Senp3 (Sentrin-specific protease 3), Mus musculus

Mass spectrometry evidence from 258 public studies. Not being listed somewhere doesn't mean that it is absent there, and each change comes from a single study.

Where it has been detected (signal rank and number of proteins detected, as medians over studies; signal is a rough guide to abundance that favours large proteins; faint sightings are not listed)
* gastruloids | rank 730 of 5000 (1 study)
* primary neurons | rank 1100 of 9200 (1 study)
* CGR8 cells | rank 950 of 6000 (1 study)
* spermatogonia | rank 1100 of 5900 (2 studies, 700 to 1500)
* N9 microglia | rank 1200 of 6300 (1 study)
* activated CD4+ T cells | rank 1100 of 4600 (2 studies, 860 to 1300)
* embryonic stem cells | rank 1200 of 4900 (26 studies, middle half 960 to 1500)
* embryo head | rank 1600 of 7400 (1 study)
* pluripotent stem cells | rank 1600 of 7000 (1 study)
* Th17 cells | rank 1500 of 6000 (1 study)
* anterior presomitic mesoderm | rank 1700 of 7500 (1 study)
* posterior presomitic mesoderm | rank 1700 of 7400 (1 study)
* microglia | rank 1700 of 7000 (3 studies, 1300 to 2800)
* induced regulatory T cells | rank 1200 of 3800 (1 study)
* somites | rank 1800 of 7500 (1 study)
* retinal progenitor cells | rank 1400 of 4700 (1 study)
* Hepa 1-6 cells | rank 1600 of 6100 (2 studies, 440 to 2800)
* forebrain excitatory neurons | rank 1400 of 4700 (1 study)
* Th2 cells | rank 1800 of 7200 (2 studies, 1500 to 2100)
* MEF cells | rank 1600 of 5100 (1 study)
* J774A.1 cells | rank 1800 of 5900 (1 study)
* lymph node T cells | rank 1900 of 7000 (1 study)
* spermatocytes | rank 2000 of 7000 (1 study)
* spinal cord macrophages | rank 2200 of 8400 (1 study)
* blood progenitor cells | rank 2200 of 8300 (1 study)
* IMG microglial cells | rank 2100 of 7700 (2 studies, 1600 to 2700)
* BMA3.1A7 cells | rank 1800 of 5500 (1 study)
* T cells | rank 2100 of 6800 (2 studies, 1600 to 2500)
* cardiac outflow tract | rank 2000 of 6200 (1 study)
* BV-2 cells | rank 2000 of 6200 (3 studies, 1700 to 2800)
* T-cell blasts | rank 1700 of 4100 (1 study)
* inhibitory forebrain neurons | rank 1600 of 3800 (1 study)
* RAW264.7 cells | rank 2000 of 5300 (3 studies, 1900 to 2200)
* spinal cord neural stem cells | rank 2100 of 5400 (1 study)
* muscle stem cells | rank 2200 of 5800 (2 studies, 1200 to 3200)
* CD8+ T cells | rank 2400 of 6700 (11 studies, middle half 2000 to 2800)
* NSC-34 cells | rank 2300 of 6300 (1 study)
* fibroblasts | rank 2400 of 6400 (2 studies, 1700 to 3100)
* activated B cells | rank 2700 of 7800 (2 studies, 2400 to 2900)
* primary myoblasts | rank 2200 of 5000 (2 studies, 2000 to 2300)
* NIH-3T3 cells | rank 2400 of 6200 (4 studies, 2000 to 2900)
* head | rank 2300 of 5800 (1 study)
* tenocytes | rank 2400 of 6200 (1 study)
* hepatoma cells | rank 2900 of 8600 (1 study)
* B16-F10 cells | rank 2700 of 7400 (1 study)
* embryonic cerebral cortex | rank 2500 of 6200 (2 studies, 800 to 4200)
* embryonic fibroblasts | rank 2500 of 6400 (16 studies, middle half 2400 to 3000)
* naive CD4+ T cells | rank 2100 of 4500 (1 study)
* round spermatids | rank 2500 of 6100 (2 studies, 2000 to 3000)
* hematopoietic progenitor cells | rank 2600 of 6600 (1 study)
* spinal cord stem cell cultures | rank 2300 of 4900 (1 study)
* macrophages | rank 2400 of 5500 (2 studies, 2200 to 2600)
* activated splenocytes | rank 2300 of 5000 (1 study)
* immortalized bone marrow-derived macrophages | rank 2400 of 5100 (3 studies, 1800 to 2800)
* RAW264.7 cells (Mus musculus with Streptococcus suis) | rank 1800 of 2800 (1 study)
* blastocyst | rank 2200 of 4400 (3 studies, 1700 to 2800)
* kidney medullary cells | rank 2200 of 4200 (1 study)
* neural stem cells | rank 2100 of 4000 (3 studies, 1900 to 2500)
* mIMCD-3 cells | rank 2400 of 5100 (2 studies, 1900 to 3000)
* cytotoxic T cells | rank 2800 of 6600 (5 studies, 2400 to 3600)
* retina | rank 2800 of 6500 (2 studies, 1900 to 3700)
* CD4+ T cells | rank 2900 of 7100 (7 studies, 2500 to 3300)
* liver-recruited macrophages | rank 2400 of 4600 (1 study)
* KP-1 cells | rank 2100 of 3600 (1 study)
* Ba/F3 cells | rank 2600 of 5300 (2 studies, 2200 to 3000)
* thymus | rank 3200 of 7900 (2 studies, 2800 to 3500)
* cortical neurons | rank 2800 of 5800 (6 studies, 2100 to 3700)
* colon epithelial cells | rank 3200 of 7300 (2 studies, 2300 to 4100)
* MH22a cells | rank 3000 of 6300 (1 study)
* neocortex | rank 2700 of 5100 (1 study)
* naive CD8+ T cells | rank 2600 of 4700 (2 studies, 2500 to 2700)
* cortical neurons (Mus musculus with West Nile virus) | rank 2600 of 4800 (1 study)
* embryo | rank 2800 of 5400 (2 studies, 2100 to 3500)
* fetal liver HSPCs | rank 2300 of 3800 (1 study)
* mast cells | rank 3100 of 6600 (1 study)
* cortical astrocytes | rank 3100 of 6500 (1 study)
* E0771 cells | rank 3000 of 6000 (1 study)
* ovary | rank 3400 of 7900 (1 study)
* Pfa1 cells | rank 2500 of 4100 (1 study)
* testis | rank 3500 of 7800 (4 studies, 3400 to 4800)
* natural killer cells | rank 2700 of 4600 (2 studies, 2500 to 2900)
* B cells | rank 3300 of 6800 (2 studies, 2400 to 4200)
* small cell lung cancer cells | rank 3100 of 5700 (1 study)
* pancreatic cancer cells | rank 3400 of 7100 (1 study)
* bEnd.3 cells | rank 3000 of 5300 (2 studies, 2900 to 3000)
* bone marrow inflammatory monocytes | rank 3400 of 6700 (1 study)
* spleen B cells | rank 3300 of 5900 (2 studies, 3200 to 3400)
* CLU177 cells | rank 2800 of 4100 (1 study)
* hippocampal neurons | rank 3900 of 8000 (1 study)
* immortalized macrophages | rank 3000 of 4900 (1 study)
* intestinal epithelial cells | rank 3700 of 7300 (1 study)
* Neuro-2a cells | rank 3800 of 7200 (2 studies, 3300 to 4200)
* cerebellum | rank 3500 of 6000 (1 study)
* lung | rank 4300 of 9100 (3 studies, 4300 to 5500)
* Hoxb8 progenitor cells | rank 3200 of 4800 (1 study)
* colon epithelium (Mus musculus with Citrobacter rodentium) | rank 3600 of 6300 (1 study)
* kidney | rank 4000 of 7500 (4 studies, 3000 to 5900)
* preCFU-E bone marrow progenitors | rank 3100 of 4400 (1 study)
* lung adenocarcinoma cells | rank 3500 of 5500 (1 study)
* bone marrow-derived macrophages | rank 3700 of 6200 (5 studies, 2500 to 4200)
* MutuDC cells | rank 3800 of 6400 (1 study)
* ML-1 cells | rank 4000 of 7000 (1 study)
* C2C12 cells | rank 3700 of 6100 (2 studies, 2900 to 4500)
* hippocampus | rank 4000 of 6600 (1 study)
* epididymal white adipose tissue | rank 4000 of 6700 (2 studies, 3800 to 4100)
* LLC cells | rank 3700 of 5500 (1 study)
* hepatocytes | rank 4300 of 7100 (2 studies)
* liver | rank 4500 of 7600 (10 studies, middle half 4100 to 5400)
* B16 cells | rank 3900 of 5600 (1 study)
* spleen | rank 4700 of 8200 (6 studies, 4300 to 5700)
* mini-oocytes | rank 4100 of 6000 (1 study)
* forebrain | rank 4600 of 7600 (1 study)
* glomeruli | rank 5300 of 9700 (1 study)
* cerebral cortex | rank 4600 of 7100 (2 studies, 4300 to 4800)
* paw skin | rank 4500 of 6900 (2 studies, 4300 to 4700)
* brain | rank 5300 of 9400 (3 studies, 4200 to 6100)
* pancreatic islets | rank 5100 of 8500 (2 studies, 4900 to 5400)
* glomerulus | rank 4800 of 7400 (2 studies, 4100 to 5500)
* podocytes | rank 4800 of 7400 (1 study)
* kidney tubules | rank 4600 of 6600 (1 study)
* colon | rank 5600 of 9400 (2 studies, 5300 to 5900)
* cultured microglia | rank 4900 of 7000 (1 study)
* kidney glomerulus | rank 5800 of 8800 (1 study)
* MIN6 cells | rank 5700 of 8300 (1 study)

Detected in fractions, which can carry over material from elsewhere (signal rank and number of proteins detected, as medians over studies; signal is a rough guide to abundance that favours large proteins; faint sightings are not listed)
* embryonic stem cells, mitotic chromosomes | rank 300 of 3100 (1 study)
* embryonic stem cells, nuclear extract | rank 340 of 3800 (1 study)
* early differentiated embryonic stem cells, chromatin | rank 390 of 4200 (1 study)
* embryonic stem cells, chromatin | rank 440 of 3900 (4 studies, 370 to 560)
* embryonic stem cells, nucleus | rank 620 of 5400 (2 studies, 460 to 790)
* pluripotent stem cells, chromatin | rank 640 of 5600 (1 study)
* C2C12 cells, nucleus | rank 790 of 5800 (1 study)
* epiblast stem cells, chromatin | rank 670 of 4000 (1 study)
* brain, pericentric heterochromatin | rank 650 of 2800 (1 study)
* forebrain excitatory neurons, nucleus | rank 630 of 2100 (1 study)
* stem cells, chromatin | rank 890 of 4300 (1 study)
* embryonic stem cells, cytosol | rank 950 of 3300 (1 study)
* small intestinal epithelial cells, membranes | rank 1600 of 6400 (1 study)

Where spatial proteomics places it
* nucleus | liver, RAW264.7 cells
* nucleus, non-chromatin | E14TG2a cells

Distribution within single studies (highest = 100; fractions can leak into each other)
* blastocyst 100, morula 48, 8-cell embryo 40, 4-cell embryo 24, down to late 1-cell embryo 15
* BV-2 cells 100, microglia 91, cultured microglia 18
* fractions of neural stem cells: nucleus 100, whole 50, cytosol 31
* fractions of 4T1 cells: small extracellular vesicles 100, blebbisomes 15, large extracellular vesicles 14, 2800 g pellet 5

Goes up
* mouse oocytes and preimplantation embryos | 8-cell embryo vs 4-cell embryo | 1.6-fold (n=3)
* primary B cells from mouse lymph nodes, activated in culture | LPS + IL-4 stimulation vs naive | 3.3-fold (n=3)
* primary B cells from mouse lymph nodes | activated vs naive | 2.1-fold (n=3)
* CD19+ B cells sorted from lymph nodes of adult C57BL/6 mice | LPS and IL-4 (24 h) vs naive | 1.9-fold (n=3)
* splenic CD23+ B cells from mice, purified and stimulated in vitro | TLR9 ligand added vs none, in wild-type B cells stimulated with anti-IgM and anti-CD40 | 1.4-fold (n=4)
* splenic CD23+ B cells from mice, purified and stimulated in vitro | TLR9 ligand added vs none, in Rock1 knockout B cells stimulated with anti-IgM and anti-CD40 | 1.4-fold (n=4)
* B cells purified from lymph nodes of adult C57BL/6 mice | anti-CD40 + IL-4 (40 h) vs naive | 2.4-fold (n=3)
* B cells purified from lymph nodes of adult C57BL/6 mice | anti-IgM (40 h) vs naive | 1.6-fold (n=3)
* B cells purified from lymph nodes of adult C57BL/6 mice | anti-IgM + anti-CD40 (40 h) vs naive | 2-fold (n=3)
* B cells purified from lymph nodes of adult C57BL/6 mice | anti-IgM + anti-CD40 + IL-4 (40 h) vs naive | 2.5-fold (n=3)
* B cells purified from lymph nodes of adult C57BL/6 mice | anti-IgM + IL-4 (40 h) vs naive | 2.5-fold (n=3)
* CD8+ T cells from wild-type mice | CD3/CD28 stimulation for 48 h vs not stimulated, Foxk1 knockout | 1.6-fold (n=4)
* testes of adult mice | Mov10l1 conditional knockout vs littermate control | 2.1-fold (n=5)

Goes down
* membrane fraction of bone marrow cells from INR leukemic mice co-cultured with bone marrow endothelial cells | Compound 27 Elovl1 inhibitor (7 days) vs vehicle | 1.8-fold (n=3)
* brain of C57BL/6J mice | 4 weeks vs 1 week of age | 1.8-fold (n=9)
* CD8 T cells from spleen of mice | Ant2 knockout vs wild type | quantified only in Wild type (n=5)
* decellularized extracellular matrix of colon from mice | DSS colitis day 80 vs healthy | 2.4-fold (n=5)
* mouse embryonic stem cell-derived gastruloids | 96 h vs 0 h | 1.7-fold (n=3)
* mouse embryonic stem cell-derived gastruloids | 120 h vs 0 h | 1.8-fold (n=3)
* mouse Hepa1-6 hepatoma cells | 6-AN/Cys@ZIF-8 (24 h) vs untreated | 1.5-fold (n=4)
* mini-gut organoids grown from mouse Lgr5+ intestinal stem cells in Matrigel | differentiated enterocyte-like state (Wnt inhibition with IWP-2) vs crypt-like state (Wnt stimulation with CHIR99021) | 2.8-fold (n=3)
* mini-gut organoids grown in Matrigel from mouse Lgr5+ intestinal stem cells | differentiated (Wnt inhibition, IWP-2) vs crypt-like (Wnt stimulation, CHIR99021) | 2.8-fold (n=3)
* kidney of C57BL/6J mice | 4 weeks vs 1 week of age | 2.6-fold (n=10)
* cultured primary mouse mast cells | IL-4 vs untreated | 1.6-fold (n=4)
* cultured primary mouse mast cells | IgE and IL-4 vs untreated | 2.4-fold (n=4)
* cultured primary mouse mast cells | IL-4 and IL-33 vs untreated | 1.6-fold (n=4)
* cultured primary mouse mast cells | IgE, IL-4 and IL-33 vs untreated | 1.8-fold (n=4)
* mouse NIH-3T3 fibroblasts | valinomycin vs vehicle | 2.8-fold (n=3)
* oocytes isolated from mouse ovaries | postnatal day 15 vs day 10 | 2.5-fold (n=6)

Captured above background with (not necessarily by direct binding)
* anti-GR ChIP pull-downs from mouse embryonic fibroblasts | anti-GR pull-down vs IgG pull-down, in wild-type cells | quantified only in wild-type GR (n=3)
* anti-TET1 ChIP-MS pull-downs from mouse embryonic stem cells grown in serum plus LIF | TET1 pull-down from wild-type cells vs Tet1 knockout cells | 4.6-fold (n=3)
* anti-GFP pull-downs from nuclear extracts of mouse E14 embryonic stem cells | SPIC-GFP pull-down vs wild-type control pull-down, 2i inhibitors and LIF for 3 days | 64-fold (n=3)
* GFP-trap pull-downs from mouse embryonic stem cells carrying inducible TELS1-V5-GFP | TELS1-V5-GFP induced pull-down vs uninduced control pull-down | 8.5-fold (n=2)
* anti-KLF5 and control IgG immunoprecipitations from mouse E14 embryonic stem cells | KLF5 antibody pull-down vs IgG control | 3.1-fold (n=3)
* biotinylated proteins captured from hippocampal CA1 pyramidal neurons of mice | PSD95 intrabody-TurboID vs control TurboID, wild-type mice, 1 month | 5.6-fold (n=4)
* biotinylated proteins captured from hippocampal CA1 pyramidal neurons of mice | PSD95 intrabody-TurboID vs control TurboID, AppNL-G-F mice, 1 month | 4.6-fold (n=4)
* biotinylated proteins captured from hippocampal CA1 pyramidal neurons of mice | PSD95 intrabody-TurboID vs control TurboID, wild-type mice, 6 months | 3.9-fold (n=4)
* biotinylated proteins captured from hippocampal CA1 pyramidal neurons of mice | PSD95 intrabody-TurboID vs control TurboID, AppNL-G-F mice, 6 months | 5.5-fold (n=4); this study has 3 more such comparisons
* anti-FLAG pull-downs from nuclear extracts of mouse P19 cells expressing Trnp1 | FLAG-Trnp1 pull-down vs untagged Trnp1 control | 5.7-fold (n=3)
* immunoprecipitates from nuclear extracts of mouse testis | anti-PRDM9 antibody IP vs rabbit serum mock IP | 27-fold (n=3)

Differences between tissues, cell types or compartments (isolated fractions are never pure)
* FACS-sorted cells from mouse embryonic stem cell-derived gastruloids | BFP-positive vs reporter-negative cells | 1.6-fold higher (n=3)
* mouse neural stem cells | nucleus vs whole cell input | 2-fold higher (n=4)
* mouse neural stem cells | nucleus vs cytosol | 2.8-fold higher (n=4)
* Mus musculus T-cell blasts | TIS vs parental cell lysate | 6.8-fold lower (n=3)

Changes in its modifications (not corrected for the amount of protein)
* S102 phosphorylation (Q9EP97): mouse Ba/F3 pro-B cells expressing JAK2 | JAK2 V617F vs wild-type JAK2, both untreated | quantified only in WT untreated (n=4)
* S102 phosphorylation (Q9EP97): mouse Ba/F3 pro-B cells expressing JAK2 | EPO vs untreated, wild-type JAK2 | 4.5-fold higher (n=4)
* S102 phosphorylation (Q9EP97): mouse embryonic stem cells grown in SILAC medium | cisplatin (5 µM, 4 h) vs untreated | 1.6-fold lower (n=6)
* S102 phosphorylation (Q9EP97): mouse embryonic stem cells grown in SILAC medium | etoposide (0.5 µM, 4 h) vs untreated | 3-fold lower (n=2)
* S102 phosphorylation (Q9EP97): Erk1-knockout, Erk2-null mouse embryonic stem cells expressing analogue-sensitive Erk2 Q103A and inducible cRAF-ErT2 | 4OHT induction of cRAF-ErT2 (2 h) vs non-induced, both with DMSO | 1.5-fold higher (n=3)
* S175 phosphorylation (Q9EP97): mouse 3T3-L1 adipocytes differentiated in culture | chronic insulin vs untreated, both insulin-stimulated | 1.9-fold lower (n=4)
* S175 phosphorylation (Q9EP97): mouse 3T3-L1 adipocytes differentiated in culture | dexamethasone vs untreated, both insulin-stimulated | 1.7-fold lower (n=4)
* S175 phosphorylation (Q9EP97): mouse 3T3-L1 adipocytes differentiated in culture | dexamethasone vs untreated, both unstimulated | 1.8-fold lower (n=4)
* S175 phosphorylation (Q9EP97): mouse mammary tumour cells with a conditional p38a (Mapk14) allele, SILAC-labelled cultures, phosphopeptide-enriched | p38a deletion (4-hydroxytamoxifen) vs ethanol vehicle | 1.6-fold higher (n=7)
* S175 phosphorylation (Q9EP97): mouse NIH3T3 cell clones stably expressing human Erk1 | day 3 vs day 1 after plating, Erk1 R84S | 2.8-fold lower (n=3)
* S175 phosphorylation (Q9EP97): mouse NMuMG mammary epithelial cells stably expressing the indicated construct | Fgfr2 lacking exon 18 fused to Bicc1 vs full-length Fgfr2 fused to Bicc1 | 2.4-fold lower (n=3)
* S206 phosphorylation (Q9EP97): mouse 3T3-L1 adipocytes differentiated in culture | dexamethasone vs untreated, both insulin-stimulated | 1.6-fold lower (n=4)
* S206 phosphorylation (Q9EP97): mouse Ba/F3 pro-B cells expressing JAK2 | EPO vs untreated, wild-type JAK2 | 3.4-fold lower (n=4)
* S206 phosphorylation (Q9EP97): mouse Ba/F3 pro-B cells expressing JAK2 | ruxolitinib and EPO vs EPO alone, wild-type JAK2 | 2.8-fold higher (n=4)
* S226 phosphorylation (Q9EP97): mouse Ba/F3 pro-B cells expressing JAK2 | ruxolitinib and EPO vs EPO alone, wild-type JAK2 | quantified only in WT EPO (n=4)
* S226 phosphorylation (Q9EP97): mouse Ba/F3 pro-B cells expressing JAK2 V617F | Ybx1 shRNA knockdown vs non-targeting shRNA | 4-fold lower (n=4)
* S42 phosphorylation (Q9EP97): mouse Ba/F3 pro-B cells expressing JAK2 | JAK2 V617F vs wild-type JAK2, both untreated | quantified only in V617F untreated (n=4)
* S52 phosphorylation (Q9EP97): mouse embryonic stem cells grown in SILAC medium | etoposide (0.5 µM, 4 h) vs untreated | 2.1-fold lower (n=2)
* S71 and/or S73 phosphorylation (Q9EP97): quiescent primary lung fibroblasts from mice, grown to confluence in culture | 32 °C vs 37 °C, both in 350 mOsm/l medium | 1.4-fold higher (n=2)
* T170 phosphorylation (Q9EP97): 3T3-L1 adipocytes differentiated in culture from fibroblasts | insulin stimulation vs no insulin, both untreated | 2.1-fold lower (n=4)
* T347 phosphorylation (Q9EP97): ULK1/ULK2 double knockout mouse embryonic fibroblasts | HBSS starvation (1 h) vs fed DMEM, in ULK1-re-expressing cells | 2-fold higher (n=5)